VIT_05s0062g00840, Ras-related protein RABA5e in Vitis vinifera [A5C9K9]

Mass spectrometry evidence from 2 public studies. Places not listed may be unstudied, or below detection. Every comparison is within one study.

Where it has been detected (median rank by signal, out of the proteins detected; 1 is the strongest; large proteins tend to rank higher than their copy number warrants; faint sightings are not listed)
- leaf petiole (Vitis vinifera with Grapevine red blotch virus) [no. 2400 of 4000 (1 study)]
- leaf petiole [no. 2600 of 3900 (1 study)]

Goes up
- berry mesocarp of Niagara Rosada grapevine | veraison vs pre-veraison | 2.7× (n=3)
- berry mesocarp of Niagara Rosada grapevine | post-veraison vs pre-veraison | 3.6× (n=3)